Kcnj5 (G protein-activated inward rectifier potassium channel 4) in Mus musculus [P48545]

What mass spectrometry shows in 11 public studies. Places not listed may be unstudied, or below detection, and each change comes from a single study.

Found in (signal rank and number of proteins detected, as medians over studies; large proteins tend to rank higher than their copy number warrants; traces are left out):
* right atrium: no. 2400 of 5500 (2 studies, 1900 to 2800)
* left atrium: no. 2500 of 5300 (2 studies, 2000 to 3100)
* kidney glomerulus: no. 3400 of 8800 (1 study)
* cardiomyocytes: no. 3100 of 5500 (1 study)
* heart left ventricle: no. 3000 of 5000 (1 study)
* heart: no. 3600 of 6600 (2 studies, 2800 to 4500)
* glomeruli: no. 4700 of 9700 (1 study)
* glomerulus: no. 4400 of 7400 (2 studies, 4100 to 4800)

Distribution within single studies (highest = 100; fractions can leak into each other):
* right atrium 100, left atrium 57, left ventricle 12

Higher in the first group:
* Rbm20 P635L knock-in vs wild type, in NP-40 soluble fraction of left ventricles of 14-17 week old mice: 1.5-fold (n=6)
* Rbm20 R636Q knock-in vs wild type, in NP-40 soluble fraction of left ventricles of 14-17 week old mice: 1.7-fold (n=6)

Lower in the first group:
* Pkp2 conditional knockout vs control, in right ventricle of mice: 1.6-fold (n=5)

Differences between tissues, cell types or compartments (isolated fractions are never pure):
* left atrium vs left ventricle, in heart tissue of mice: 5-fold higher (n=3)